## Alanyl-tRNA synthetase (BT_0566), Bacteroides thetaiotaomicron [Q8AA99]

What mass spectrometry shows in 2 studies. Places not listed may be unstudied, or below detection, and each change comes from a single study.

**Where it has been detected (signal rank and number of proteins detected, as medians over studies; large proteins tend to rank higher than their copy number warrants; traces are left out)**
- cultured cells [#1200 of 1900 (1 study)]

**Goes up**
- rokA (glucokinase) deletion vs wild type — whole cells of Bacteroides thetaiotaomicron VPI-5482 — 1.6× (n=5)
- rokA deletion in ppGpp0 background vs ppGpp0 alone — whole cells of Bacteroides thetaiotaomicron VPI-5482 — 1.8× (n=6)